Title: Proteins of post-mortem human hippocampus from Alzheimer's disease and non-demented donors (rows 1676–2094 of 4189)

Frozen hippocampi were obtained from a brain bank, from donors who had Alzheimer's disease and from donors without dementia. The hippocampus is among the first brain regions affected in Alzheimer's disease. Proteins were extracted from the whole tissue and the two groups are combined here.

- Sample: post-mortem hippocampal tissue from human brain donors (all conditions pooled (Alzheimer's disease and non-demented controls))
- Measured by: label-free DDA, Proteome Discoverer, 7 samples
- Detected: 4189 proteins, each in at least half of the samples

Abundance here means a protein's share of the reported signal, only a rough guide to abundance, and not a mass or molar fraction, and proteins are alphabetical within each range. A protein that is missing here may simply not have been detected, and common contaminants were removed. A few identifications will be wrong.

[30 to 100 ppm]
- ACAD8 (Isobutyryl-CoA dehydrogenase, mitochondrial) [Q9UKU7]
- ACADSB (Short/branched chain specific acyl-CoA dehydrogenase, mitochondrial) [P45954]
- ADGRL1 (Adhesion G protein-coupled receptor L1) [O94910]
- AGFG1 (Arf-GAP domain and FG repeat-containing protein 1) [P52594]
- AHCYL2 (Adenosylhomocysteinase 3) [Q96HN2]
- AKAP5 (A-kinase anchor protein 5) [P24588]
- AP2S1 (AP-2 complex subunit sigma) [P53680]
- ARHGDIB (Rho GDP-dissociation inhibitor 2) [P52566]
- ARL3 (ADP-ribosylation factor-like protein 3) [P36405]
- ATG3 (Ubiquitin-like-conjugating enzyme ATG3) [Q9NT62]
- ATP6V1F (V-type proton ATPase subunit F) [Q16864]
- ATXN10 (Ataxin-10) [Q9UBB4]
- BCAM (Basal cell adhesion molecule) [P50895]
- BOLA2 (BolA-like protein 2) [Q9H3K6]
- BPGM (Bisphosphoglycerate mutase) [P07738]
- BPHL (Serine hydrolase BPHL) [Q86WA6]
- BROX (BRO1 domain-containing protein BROX) [Q5VW32]
- CACNB1 (Voltage-dependent L-type calcium channel subunit beta-1) [Q02641]
- CAMSAP2 (Calmodulin-regulated spectrin-associated protein 2) [Q08AD1]
- CAPRIN1 (Caprin-1) [Q14444]
- CAVIN1 (Caveolae-associated protein 1) [Q6NZI2]
- CCDC177 (Coiled-coil domain-containing protein 177) [Q9NQR7]
- CCS (Copper chaperone for superoxide dismutase) [O14618]
- CHMP5 (Charged multivesicular body protein 5) [Q9NZZ3]
- CLASP1 (CLIP-associating protein 1) [Q7Z460]
- CLSTN1 (Calsyntenin-1) [O94985]
- COASY (Bifunctional coenzyme A synthase) [Q13057]
- COL6A2 (Collagen alpha-2(VI) chain) [P12110]
- COPS3 (COP9 signalosome complex subunit 3) [Q9UNS2]
- CUL5 (Cullin-5) [Q93034]
- DBT (Lipoamide acyltransferase component of branched-chain alpha-keto acid dehydrogenase complex, mitochondrial) [P11182]
- DCTN3 (Dynactin subunit 3) [O75935]
- DDRGK1 (DDRGK domain-containing protein 1) [Q96HY6]
- DGKZ (Diacylglycerol kinase zeta) [Q13574]
- DIRAS2 (GTP-binding protein Di-Ras2) [Q96HU8]
- DNAJA3 (DnaJ homolog subfamily A member 3, mitochondrial) [Q96EY1]
- DNAJC19 (Mitochondrial import inner membrane translocase subunit TIM14) [Q96DA6]
- DNPEP (Aspartyl aminopeptidase) [Q9ULA0]
- EGLN1 (Egl nine homolog 1) [Q9GZT9]
- EIF3J (Eukaryotic translation initiation factor 3 subunit J) [O75822]
- EIF4G2 (Eukaryotic translation initiation factor 4 gamma 2) [P78344]
- ELAVL2 (ELAV-like protein 2) [Q12926]
- F3 (Tissue factor) [P13726]
- FKBP8 (Peptidyl-prolyl cis-trans isomerase FKBP8) [Q14318]
- FSD1L (FSD1-like protein) [Q9BXM9]
- GAK (Cyclin-G-associated kinase) [O14976]
- GALK1 (Galactokinase) [P51570]
- GNB5 (Guanine nucleotide-binding protein subunit beta-5) [O14775]
- GRM5 (Metabotropic glutamate receptor 5) [P41594]
- HARS1 (Histidine--tRNA ligase, cytoplasmic) [P12081]
- HDGFL3 (Hepatoma-derived growth factor-related protein 3) [Q9Y3E1]
- HDLBP (Vigilin) [Q00341]
- HINT2 (Adenosine 5'-monophosphoramidase HINT2) [Q9BX68]
- IGHM (Immunoglobulin heavy constant mu) [P01871]
- IST1 (IST1 homolog) [P53990]
- ITPKA (Inositol-trisphosphate 3-kinase A) [P23677]
- KARS1 (Lysine--tRNA ligase) [Q15046]
- LIN7C (Protein lin-7 homolog C) [Q9NUP9]
- LZTFL1 (Leucine zipper transcription factor-like protein 1) [Q9NQ48]
- MAP7D2 (MAP7 domain-containing protein 2) [Q96T17]
- MAPK8IP3 (C-Jun-amino-terminal kinase-interacting protein 3) [Q9UPT6]
- MGLL (Monoglyceride lipase) [Q99685]
- MMUT (Methylmalonyl-CoA mutase, mitochondrial) [P22033]
- MRAS (Ras-related protein M-Ras) [O14807]
- NAP1L1 (Nucleosome assembly protein 1-like 1) [P55209]
- NDUFA3 (NADH dehydrogenase [ubiquinone] 1 alpha subcomplex subunit 3) [O95167]
- NDUFB5 (NADH dehydrogenase [ubiquinone] 1 beta subcomplex subunit 5, mitochondrial) [O43674]
- NDUFV3 (NADH dehydrogenase [ubiquinone] flavoprotein 3, mitochondrial) [P56181]
- NIT1 (Deaminated glutathione amidase) [Q86X76]
- NRN1 (Neuritin) [Q9NPD7]
- NRXN3 (Neurexin-3) [Q9Y4C0]
- NUDCD3 (NudC domain-containing protein 3) [Q8IVD9]
- OCRL (Inositol polyphosphate 5-phosphatase OCRL) [Q01968]
- PCYOX1 (Prenylcysteine oxidase 1) [Q9UHG3]
- PDK3 ([Pyruvate dehydrogenase (acetyl-transferring)] kinase isozyme 3, mitochondrial) [Q15120]
- PIP4K2C (Phosphatidylinositol 5-phosphate 4-kinase type-2 gamma) [Q8TBX8]
- PKP4 (Plakophilin-4) [Q99569]
- PMVK (Phosphomevalonate kinase) [Q15126]
- PON2 (Serum paraoxonase/arylesterase 2) [Q15165]
- PPP1R12A (Protein phosphatase 1 regulatory subunit 12A) [O14974]
- PPP1R14A (Protein phosphatase 1 regulatory subunit 14A) [Q96A00]
- PPP6R2 (Serine/threonine-protein phosphatase 6 regulatory subunit 2) [O75170]
- PRKAR1B (cAMP-dependent protein kinase type I-beta regulatory subunit) [P31321]
- PSD (PH and SEC7 domain-containing protein 1) [A5PKW4]
- PSMA2 (Proteasome subunit alpha type-2) [P25787]
- RAB12 (Ras-related protein Rab-12) [Q6IQ22]
- RAB4B (Ras-related protein Rab-4B) [P61018]
- RAB9A (Ras-related protein Rab-9A) [P51151]
- RABEP1 (Rab GTPase-binding effector protein 1) [Q15276]
- RABL6 (Rab-like protein 6) [Q3YEC7]
- RARS1 (Arginine--tRNA ligase, cytoplasmic) [P54136]
- RBP1 (Retinol-binding protein 1) [P09455]
- RHOT1 (Mitochondrial Rho GTPase 1) [Q8IXI2]
- RNPEP (Aminopeptidase B) [Q9H4A4]
- RPL11 (Large ribosomal subunit protein uL5) [P62913]
- RPL19 (Large ribosomal subunit protein eL19) [P84098]
- RPL22 (Large ribosomal subunit protein eL22) [P35268]
- RPL26 (Large ribosomal subunit protein uL24) [P61254]
- RPL38 (Large ribosomal subunit protein eL38) [P63173]
- RPLP0 (Large ribosomal subunit protein uL10) [P05388]
- RPS27 (Small ribosomal subunit protein eS27) [P42677]
- RPS7 (Small ribosomal subunit protein eS7) [P62081]
- SEC31A (Protein transport protein Sec31A) [O94979]
- SFXN5 (Sideroflexin-5) [Q8TD22]
- SH3KBP1 (SH3 domain-containing kinase-binding protein 1) [Q96B97]
- SLC25A46 (Mitochondrial outer membrane protein SLC25A46) [Q96AG3]
- SLC30A3 (Probable proton-coupled zinc antiporter SLC30A3) [Q99726]
- SNAP29 (Synaptosomal-associated protein 29) [O95721]
- SNX5 (Sorting nexin-5) [Q9Y5X3]
- SOD3 (Extracellular superoxide dismutase [Cu-Zn]) [P08294]
- SPR (Sepiapterin reductase) [P35270]
- SRM (Spermidine synthase) [P19623]
- STIM1 (Stromal interaction molecule 1) [Q13586]
- STK32C (Serine/threonine-protein kinase 32C) [Q86UX6]
- STK39 (STE20/SPS1-related proline-alanine-rich protein kinase) [Q9UEW8]
- STX8 (Syntaxin-8) [Q9UNK0]
- SUCLG2 (Succinate--CoA ligase [GDP-forming] subunit beta, mitochondrial) [Q96I99]
- TACC1 (Transforming acidic coiled-coil-containing protein 1) [O75410]
- TARDBP (TAR DNA-binding protein 43) [Q13148]
- TBC1D17 (TBC1 domain family member 17) [Q9HA65]
- TIPRL (TIP41-like protein) [O75663]
- TMEM163 (Transmembrane protein 163) [Q8TC26]
- TPP2 (Tripeptidyl-peptidase 2) [P29144]
- TRIM3 (Tripartite motif-containing protein 3) [O75382]
- TSC2 (Tuberin) [P49815]
- UBA6 (Ubiquitin-like modifier-activating enzyme 6) [A0AVT1]
- UBL4A (Ubiquitin-like protein 4A) [P11441]
- UFD1 (Ubiquitin recognition factor in ER-associated degradation protein 1) [Q92890]
- UTRN (Utrophin) [P46939]
- WASHC2A (WASH complex subunit 2A) [Q641Q2]
- WDR13 (WD repeat-containing protein 13) [Q9H1Z4]
- XPO1 (Exportin-1) [O14980]
- XPO7 (Exportin-7) [Q9UIA9]

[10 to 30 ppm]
- ABCD3 (ATP-binding cassette sub-family D member 3) [P28288]
- ABCE1 (ATP-binding cassette sub-family E member 1) [P61221]
- ABHD12 (Lysophosphatidylserine lipase ABHD12) [Q8N2K0]
- ABHD14B (Putative protein-lysine deacylase ABHD14B) [Q96IU4]
- ABHD16A (Phosphatidylserine lipase ABHD16A) [O95870]
- ABL2 (Tyrosine-protein kinase ABL2) [P42684]
- ABLIM3 (Actin-binding LIM protein 3) [O94929]
- ACTR10 (Actin-related protein 10) [Q9NZ32]
- ACTR1B (Beta-centractin) [P42025]
- ADAM11 (Disintegrin and metalloproteinase domain-containing protein 11) [O75078]
- ADO (2-aminoethanethiol dioxygenase) [Q96SZ5]
- ADPRS (ADP-ribosylhydrolase ARH3) [Q9NX46]
- ADSS2 (Adenylosuccinate synthetase isozyme 2) [P30520]
- AFDN (Afadin) [P55196]
- AKR1C2 (Aldo-keto reductase family 1 member C2) [P52895]
- ALDH3A2 (Aldehyde dehydrogenase family 3 member A2) [P51648]
- AP1G1 (AP-1 complex subunit gamma-1) [O43747]
- APOL2 (Apolipoprotein L2) [Q9BQE5]
- ARHGEF11 (Rho guanine nucleotide exchange factor 11) [O15085]
- ARMC1 (Armadillo repeat-containing protein 1) [Q9NVT9]
- ARVCF (Splicing regulator ARVCF) [O00192]
- ASAP1 (Arf-GAP with SH3 domain, ANK repeat and PH domain-containing protein 1) [Q9ULH1]
- ASPSCR1 (Tether containing UBX domain for GLUT4) [Q9BZE9]
- ASTN1 (Astrotactin-1) [O14525]
- ATAD1 (Outer mitochondrial transmembrane helix translocase) [Q8NBU5]
- ATG7 (Ubiquitin-like modifier-activating enzyme ATG7) [O95352]
- ATP6V1G1 (V-type proton ATPase subunit G 1) [O75348]
- BCAS3 (BCAS3 microtubule associated cell migration factor) [Q9H6U6]
- BCKDHB (2-oxoisovalerate dehydrogenase subunit beta, mitochondrial) [P21953]
- BRAF (Serine/threonine-protein kinase B-raf) [P15056]
- BRSK2 (Serine/threonine-protein kinase BRSK2) [Q8IWQ3]
- BSCL2 (Seipin) [Q96G97]
- C11orf54 (Ester hydrolase C11orf54) [Q9H0W9]
- C1QC (Complement C1q subcomponent subunit C) [P02747]
- CA4 (Carbonic anhydrase 4) [P22748]
- CAPN5 (Calpain-5) [O15484]
- CARHSP1 (Calcium-regulated heat-stable protein 1) [Q9Y2V2]
- CBR3 (Carbonyl reductase [NADPH] 3) [O75828]
- CBX3 (Chromobox protein homolog 3) [Q13185]
- CC2D1A (Coiled-coil and C2 domain-containing protein 1A) [Q6P1N0]
- CCDC22 (Coiled-coil domain-containing protein 22) [O60826]
- CD38 (ADP-ribosyl cyclase/cyclic ADP-ribose hydrolase 1) [P28907]
- CDC42SE2 (CDC42 small effector protein 2) [Q9NRR3]
- CFH (Complement factor H) [P08603]
- CHDH (Choline dehydrogenase, mitochondrial) [Q8NE62]
- CHMP2A (Charged multivesicular body protein 2a) [O43633]
- CISD2 (CDGSH iron-sulfur domain-containing protein 2) [Q8N5K1]
- CIT (Citron Rho-interacting kinase) [O14578]
- CLINT1 (Clathrin interactor 1) [Q14677]
- CNPY3 (Protein canopy homolog 3) [Q9BT09]
- CNTNAP5 (Contactin-associated protein-like 5) [Q8WYK1]
- COA3 (Cytochrome c oxidase assembly factor 3 homolog, mitochondrial) [Q9Y2R0]
- COPB2 (Coatomer subunit beta') [P35606]
- COPG1 (Coatomer subunit gamma-1) [Q9Y678]
- COPS5 (COP9 signalosome complex subunit 5) [Q92905]
- CORO7 (Coronin-7) [P57737]
- CPNE4 (Copine-4) [Q96A23]
- CPNE7 (Copine-7) [Q9UBL6]
- CPSF6 (Cleavage and polyadenylation specificity factor subunit 6) [Q16630]
- CPT2 (Carnitine O-palmitoyltransferase 2, mitochondrial) [P23786]
- CRABP1 (Cellular retinoic acid-binding protein 1) [P29762]
- CRTAC1 (Cartilage acidic protein 1) [Q9NQ79]
- CSNK1E (Casein kinase I isoform epsilon) [P49674]
- DAG1 (Dystroglycan 1) [Q14118]
- DDX19A (ATP-dependent RNA helicase DDX19A) [Q9NUU7]
- DENR (Density-regulated protein) [O43583]
- DFFA (DNA fragmentation factor subunit alpha) [O00273]
- DHRS7 (Dehydrogenase/reductase SDR family member 7) [Q9Y394]
- DIP2C (Disco-interacting protein 2 homolog C) [Q9Y2E4]
- DLGAP4 (Disks large-associated protein 4) [Q9Y2H0]
- DNAJB11 (DnaJ homolog subfamily B member 11) [Q9UBS4]
- DOCK4 (Dedicator of cytokinesis protein 4) [Q8N1I0]
- DPP10 (Inactive dipeptidyl peptidase 10) [Q8N608]
- DPP3 (Dipeptidyl peptidase 3) [Q9NY33]
- DPP7 (Dipeptidyl peptidase 2) [Q9UHL4]
- DTD1 (D-aminoacyl-tRNA deacylase 1) [Q8TEA8]
- ECI1 (Enoyl-CoA delta isomerase 1, mitochondrial) [P42126]
- EHD2 (EH domain-containing protein 2) [Q9NZN4]
- EIF2AK2 (Interferon-induced, double-stranded RNA-activated protein kinase) [P19525]
- EIF4E (Eukaryotic translation initiation factor 4E) [P06730]
- ELAVL1 (ELAV-like protein 1) [Q15717]
- ENAH (Protein enabled homolog) [Q8N8S7]
- EPN2 (Epsin-2) [O95208]
- ERO1A (ERO1-like protein alpha) [Q96HE7]
- EXOC4 (Exocyst complex component 4) [Q96A65]
- FAH (Fumarylacetoacetase) [P16930]
- FAIM2 (Protein lifeguard 2) [Q9BWQ8]
- FAM107A (Actin-associated protein FAM107A) [O95990]
- FAM171A1 (Protein FAM171A1) [Q5VUB5]
- FAM171A2 (Protein FAM171A2) [A8MVW0]
- FAM98A (Protein FAM98A) [Q8NCA5]
- FAM98B (Protein FAM98B) [Q52LJ0]
- FAU (Ubiquitin-like FUBI-ribosomal protein eS30 fusion protein) [P62861]
- FBLN1 (Fibulin-1) [P23142]
- FSD1 (Fibronectin type III and SPRY domain-containing protein 1) [Q9BTV5]
- FUBP3 (Far upstream element-binding protein 3) [Q96I24]
- FXR2 (RNA-binding protein FXR2) [P51116]
- FXYD7 (FXYD domain-containing ion transport regulator 7) [P58549]
- GAA (Lysosomal alpha-glucosidase) [P10253]
- GABARAPL1 (Gamma-aminobutyric acid receptor-associated protein-like 1) [Q9H0R8]
- GABBR1 (Gamma-aminobutyric acid type B receptor subunit 1) [Q9UBS5]
- GABBR2 (Gamma-aminobutyric acid type B receptor subunit 2) [O75899]
- GAPVD1 (GTPase-activating protein and VPS9 domain-containing protein 1) [Q14C86]
- GART (Trifunctional purine biosynthetic protein adenosine-3) [P22102]
- GCDH (Glutaryl-CoA dehydrogenase, mitochondrial) [Q92947]
- GDAP1L1 (Ganglioside-induced differentiation-associated protein 1-like 1) [Q96MZ0]
- GFUS (GDP-L-fucose synthase) [Q13630]
- GGT7 (Glutathione hydrolase 7) [Q9UJ14]
- GMPPB (Mannose-1-phosphate guanylyltransferase catalytic subunit beta) [Q9Y5P6]
- GNB4 (Guanine nucleotide-binding protein subunit beta-4) [Q9HAV0]
- GNG3 (Guanine nucleotide-binding protein G(I)/G(S)/G(O) subunit gamma-3) [P63215]
- GPR37L1 (G-protein coupled receptor 37-like 1) [O60883]
- GRPEL1 (GrpE protein homolog 1, mitochondrial) [Q9HAV7]
- GSPT1 (Eukaryotic peptide chain release factor GTP-binding subunit ERF3A) [P15170]
- GSTK1 (Glutathione S-transferase kappa 1) [Q9Y2Q3]
- HACD3 (Very-long-chain (3R)-3-hydroxyacyl-CoA dehydratase 3) [Q9P035]
- HBG1 (Hemoglobin subunit gamma-1) [P69891]
- HCFC1 (Host cell factor 1) [P51610]
- HDHD3 (Haloacid dehalogenase-like hydrolase domain-containing protein 3) [Q9BSH5]
- HIP1 (Huntingtin-interacting protein 1) [O00291]
- HNRNPA0 (Heterogeneous nuclear ribonucleoprotein A0) [Q13151]
- HNRNPH2 (Heterogeneous nuclear ribonucleoprotein H2) [P55795]
- HNRNPUL1 (Heterogeneous nuclear ribonucleoprotein U-like protein 1) [Q9BUJ2]
- HSD17B8 ((3R)-3-hydroxyacyl-CoA dehydrogenase) [Q92506]
- HYCC2 (Hyccin 2) [Q8IXS8]
- IAH1 (Isoamyl acetate-hydrolyzing esterase 1 homolog) [Q2TAA2]
- ICAM1 (Intercellular adhesion molecule 1) [P05362]
- IGBP1 (Immunoglobulin-binding protein 1) [P78318]
- ILVBL (2-hydroxyacyl-CoA lyase 2) [A1L0T0]
- IQGAP1 (Ras GTPase-activating-like protein IQGAP1) [P46940]
- ISCU (Iron-sulfur cluster assembly enzyme ISCU) [Q9H1K1]
- ISOC2 (Isochorismatase domain-containing protein 2) [Q96AB3]
- ISYNA1 (Inositol-3-phosphate synthase 1) [Q9NPH2]
- JAM3 (Junctional adhesion molecule C) [Q9BX67]
- KCNQ2 (Potassium voltage-gated channel subfamily KQT member 2) [O43526]
- KPNA4 (Importin subunit alpha-3) [O00629]
- KPNA6 (Importin subunit alpha-7) [O60684]
- LAMTOR1 (Ragulator complex protein LAMTOR1) [Q6IAA8]
- LAMTOR3 (Ragulator complex protein LAMTOR3) [Q9UHA4]
- LARS1 (Leucine--tRNA ligase, cytoplasmic) [Q9P2J5]
- LCP1 (Plastin-2) [P13796]
- LIPE (Hormone-sensitive lipase) [Q05469]
- LMNB1 (Lamin-B1) [P20700]
- LMO7 (LIM domain only protein 7) [Q8WWI1]
- LRRC40 (Leucine-rich repeat-containing protein 40) [Q9H9A6]
- MACROD2 (ADP-ribose glycohydrolase MACROD2) [A1Z1Q3]
- MAGI2 (Membrane-associated guanylate kinase, WW and PDZ domain-containing protein 2) [Q86UL8]
- MARK1 (Serine/threonine-protein kinase MARK1) [Q9P0L2]
- MBLAC2 (Acyl-coenzyme A thioesterase MBLAC2) [Q68D91]
- MBOAT7 (Membrane-bound acylglycerophosphatidylinositol O-acyltransferase MBOAT7) [Q96N66]
- MECR (Enoyl-[acyl-carrier-protein] reductase, mitochondrial) [Q9BV79]
- METAP2 (Methionine aminopeptidase 2) [P50579]
- MFN2 (Mitofusin-2) [O95140]
- MICAL3 ([F-actin]-monooxygenase MICAL3) [Q7RTP6]
- MMAB (Corrinoid adenosyltransferase MMAB) [Q96EY8]
- MPC2 (Mitochondrial pyruvate carrier 2) [O95563]
- MT1E (Metallothionein-1E) [P04732]
- MT1X (Metallothionein-1X) [P80297]
- MTARC2 (Mitochondrial amidoxime reducing component 2) [Q969Z3]
- MTMR1 (Phosphatidylinositol-3-phosphate phosphatase MTMR1) [Q13613]
- MYADM (Myeloid-associated differentiation marker) [Q96S97]
- MYO6 (Unconventional myosin-VI) [Q9UM54]
- NACA (Nascent polypeptide-associated complex subunit alpha) [Q13765]
- NDUFA11 (NADH dehydrogenase [ubiquinone] 1 alpha subcomplex subunit 11) [Q86Y39]
- NDUFB11 (NADH dehydrogenase [ubiquinone] 1 beta subcomplex subunit 11, mitochondrial) [Q9NX14]
- NECAB1 (N-terminal EF-hand calcium-binding protein 1) [Q8N987]
- NEDD4L (E3 ubiquitin-protein ligase NEDD4-like) [Q96PU5]
- NELL2 (Protein kinase C-binding protein NELL2) [Q99435]
- NENF (Neudesin) [Q9UMX5]
- NES (Nestin) [P48681]
- NIF3L1 (NIF3-like protein 1) [Q9GZT8]
- NIPSNAP3A (Protein NipSnap homolog 3A) [Q9UFN0]
- NMT1 (Glycylpeptide N-tetradecanoyltransferase 1) [P30419]
- NOVA2 (RNA-binding protein Nova-2) [Q9UNW9]
- NPC2 (NPC intracellular cholesterol transporter 2) [P61916]
- NQO1 (NAD(P)H dehydrogenase [quinone] 1) [P15559]
- NRBP2 (Nuclear receptor-binding protein 2) [Q9NSY0]
- NUDCD2 (NudC domain-containing protein 2) [Q8WVJ2]
- NUDT5 (ADP-sugar pyrophosphatase) [Q9UKK9]
- OLFM1 (Noelin) [Q99784]
- OSTF1 (Osteoclast-stimulating factor 1) [Q92882]
- PDE12 (2',5'-phosphodiesterase 12) [Q6L8Q7]
- PDE1B (Dual specificity calcium/calmodulin-dependent 3',5'-cyclic nucleotide phosphodiesterase 1B) [Q01064]
- PDPK1 (3-phosphoinositide-dependent protein kinase 1) [O15530]
- PFAS (Phosphoribosylformylglycinamidine synthase) [O15067]
- PFDN4 (Prefoldin subunit 4) [Q9NQP4]
- PFKFB2 (6-phosphofructo-2-kinase/fructose-2,6-bisphosphatase 2) [O60825]
- PGAM5 (Serine/threonine-protein phosphatase PGAM5, mitochondrial) [Q96HS1]
- PGBD5 (PiggyBac transposable element-derived protein 5) [Q8N414]
- PGM3 (Phosphoacetylglucosamine mutase) [O95394]
- PLCL1 (Inactive phospholipase C-like protein 1) [Q15111]
- PLXNB2 (Plexin-B2) [O15031]
- PMPCB (Mitochondrial-processing peptidase subunit beta) [O75439]
- PPIL1 (Peptidyl-prolyl cis-trans isomerase-like 1) [Q9Y3C6]
- PPM1B (Protein phosphatase 1B) [O75688]
- PPP1R12C (Protein phosphatase 1 regulatory subunit 12C) [Q9BZL4]
- PRDX4 (Peroxiredoxin-4) [Q13162]
- PRKAA1 (5'-AMP-activated protein kinase catalytic subunit alpha-1) [Q13131]
- PRMT5 (Protein arginine N-methyltransferase 5) [O14744]
- PRODH (Proline dehydrogenase 1, mitochondrial) [O43272]
- PRPF19 (Pre-mRNA-processing factor 19) [Q9UMS4]
- PSMB4 (Proteasome subunit beta type-4) [P28070]
- PSMB5 (Proteasome subunit beta type-5) [P28074]
- PSMD12 (26S proteasome non-ATPase regulatory subunit 12) [O00232]
- PSMD14 (26S proteasome non-ATPase regulatory subunit 14) [O00487]
- PSMD9 (26S proteasome non-ATPase regulatory subunit 9) [O00233]
- PSMF1 (Proteasome inhibitor PI31 subunit) [Q92530]
- PSPC1 (Paraspeckle component 1) [Q8WXF1]
- PYCR3 (Pyrroline-5-carboxylate reductase 3) [Q53H96]
- RAB2B (Ras-related protein Rab-2B) [Q8WUD1]
- RAB35 (Ras-related protein Rab-35) [Q15286]
- RABGAP1 (Rab GTPase-activating protein 1) [Q9Y3P9]
- RASGRF2 (Ras-specific guanine nucleotide-releasing factor 2) [O14827]
- RCN1 (Reticulocalbin-1) [Q15293]
- RDH11 (Retinol dehydrogenase 11) [Q8TC12]
- RDH14 (Retinol dehydrogenase 14) [Q9HBH5]
- REPS2 (RalBP1-associated Eps domain-containing protein 2) [Q8NFH8]
- RGS14 (Regulator of G-protein signaling 14) [O43566]
- RHOC (Rho-related GTP-binding protein RhoC) [P08134]
- RPL14 (Large ribosomal subunit protein eL14) [P50914]
- RPL30 (Large ribosomal subunit protein eL30) [P62888]
- RPL31 (Large ribosomal subunit protein eL31) [P62899]
- RPL9 (Large ribosomal subunit protein uL6) [P32969]
- RPLP1 (Large ribosomal subunit protein P1) [P05386]
- RPS10 (Small ribosomal subunit protein eS10) [P46783]
- RPS15A (Small ribosomal subunit protein uS8) [P62244]
- RPS21 (Small ribosomal subunit protein eS21) [P63220]
- RTCA (RNA 3'-terminal phosphate cyclase) [O00442]
- RTN4RL2 (Reticulon-4 receptor-like 2) [Q86UN3]
- SAFB (Scaffold attachment factor B1) [Q15424]
- SARNP (SAP domain-containing ribonucleoprotein) [P82979]
- SCIN (Scinderin) [Q9Y6U3]
- SEC23A (Protein transport protein Sec23A) [Q15436]
- SERBP1 (SERPINE1 mRNA-binding protein 1) [Q8NC51]
- SERPINB1 (Leukocyte elastase inhibitor) [P30740]
- SF3B3 (Splicing factor 3B subunit 3) [Q15393]
- SH2D5 (SH2 domain-containing protein 5) [Q6ZV89]
- SHC3 (SHC-transforming protein 3) [Q92529]
- SHISA7 (Protein shisa-7) [A6NL88]
- SLC2A13 (Proton myo-inositol cotransporter) [Q96QE2]
- SLC7A14 (Solute carrier family 7 member 14) [Q8TBB6]
- SLC7A5 (Large neutral amino acids transporter small subunit 1) [Q01650]
- SLC9A1 (Sodium/hydrogen exchanger 1) [P19634]
- SMAP2 (Stromal membrane-associated protein 2) [Q8WU79]
- SMPD3 (Sphingomyelin phosphodiesterase 3) [Q9NY59]
- SNX4 (Sorting nexin-4) [O95219]
- SPAG9 (C-Jun-amino-terminal kinase-interacting protein 4) [O60271]
- SPP1 (Osteopontin) [P10451]
- SRGAP2 (SLIT-ROBO Rho GTPase-activating protein 2) [O75044]
- SRP14 (Signal recognition particle 14 kDa protein) [P37108]
- SRPK2 (SRSF protein kinase 2) [P78362]
- SRPRB (Signal recognition particle receptor subunit beta) [Q9Y5M8]
- SRR (Serine racemase) [Q9GZT4]
- SRSF2 (Serine/arginine-rich splicing factor 2) [Q01130]
- SRSF6 (Serine/arginine-rich splicing factor 6) [Q13247]
- STRN (Striatin) [O43815]
- STXBP5L (Syntaxin-binding protein 5-like) [Q9Y2K9]
- SUB1 (Activated RNA polymerase II transcriptional coactivator p15) [P53999]
- TBC1D9B (TBC1 domain family member 9B) [Q66K14]
- TGM2 (Protein-glutamine gamma-glutamyltransferase 2) [P21980]
- THRAP3 (Thyroid hormone receptor-associated protein 3) [Q9Y2W1]
- TMED10 (Transmembrane emp24 domain-containing protein 10) [P49755]
- TMEM35A (Novel acetylcholine receptor chaperone) [Q53FP2]
- TMEM65 (Transmembrane protein 65) [Q6PI78]
- TNIK (TRAF2 and NCK-interacting protein kinase) [Q9UKE5]
- TNS3 (Tensin-3) [Q68CZ2]
- TP53BP1 (TP53-binding protein 1) [Q12888]
- TRIO (Triple functional domain protein) [O75962]
- TSPAN7 (Tetraspanin-7) [P41732]
- TTC7B (Tetratricopeptide repeat protein 7B) [Q86TV6]
- TTLL12 (Tubulin--tyrosine ligase-like protein 12) [Q14166]
- TUBB8 (Tubulin beta-8 chain) [Q3ZCM7]
- UBAP2L (Ubiquitin-associated protein 2-like) [Q14157]
- UBE2K (Ubiquitin-conjugating enzyme E2 K) [P61086]
- UFM1 (Ubiquitin-fold modifier 1) [P61960]
- UGGT1 (UDP-glucose:glycoprotein glucosyltransferase 1) [Q9NYU2]
- USP7 (Ubiquitin carboxyl-terminal hydrolase 7) [Q93009]
- VAC14 (Protein VAC14 homolog) [Q08AM6]
- VCPIP1 (Deubiquitinating protein VCPIP1) [Q96JH7]
- VPS26B (Vacuolar protein sorting-associated protein 26B) [Q4G0F5]
- VPS52 (Vacuolar protein sorting-associated protein 52 homolog) [Q8N1B4]
- VPS8 (Vacuolar protein sorting-associated protein 8 homolog) [Q8N3P4]
- VWA1 (von Willebrand factor A domain-containing protein 1) [Q6PCB0]
- WDR48 (WD repeat-containing protein 48) [Q8TAF3]
- YBX1 (Y-box-binding protein 1) [P67809]
- ZYX (Zyxin) [Q15942]